**Uncharacterized protein YNR014W (YNR014W), Saccharomyces cerevisiae**

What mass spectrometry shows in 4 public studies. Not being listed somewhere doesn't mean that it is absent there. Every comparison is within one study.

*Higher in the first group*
* 2 h glycerol at 37°C vs glucose, wild type, in Saccharomyces cerevisiae BY4741 cells: 5.6-fold (n=4)

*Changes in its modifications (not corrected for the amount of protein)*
* S104 phosphorylation (P53719): nitrogen starvation vs exponential growth, wild type, in Saccharomyces cerevisiae wild-type cells grown in synthetic dextrose complete medium: 1.8-fold higher (n=6)
* S111 phosphorylation (P53719): nitrogen starvation vs exponential growth, wild type, in Saccharomyces cerevisiae wild-type cells grown in synthetic dextrose complete medium: 2-fold higher (n=6)
* S136 phosphorylation (P53719): rapamycin for 1 h vs untreated, in npr1 deletion cells, in Saccharomyces cerevisiae cells grown in synthetic dextrose complete medium: 1.6-fold higher (n=3)
* S136 phosphorylation (P53719): 8 days of starvation vs exponential growth, both untreated, in Saccharomyces cerevisiae cells grown in SD medium: 3.3-fold lower (n=3)
* S136 phosphorylation (P53719): heat shock vs exponential growth, both untreated, in Saccharomyces cerevisiae cells grown in SD medium: 1.8-fold lower (n=3)
* S156 phosphorylation (P53719): nitrogen starvation vs exponential growth, wild type, in Saccharomyces cerevisiae wild-type cells grown in synthetic dextrose complete medium: 1.8-fold higher (n=6)
* S197 phosphorylation (P53719): rapamycin for 1 h vs untreated, in npr1 deletion cells, in Saccharomyces cerevisiae cells grown in synthetic dextrose complete medium: 1.7-fold higher (n=3)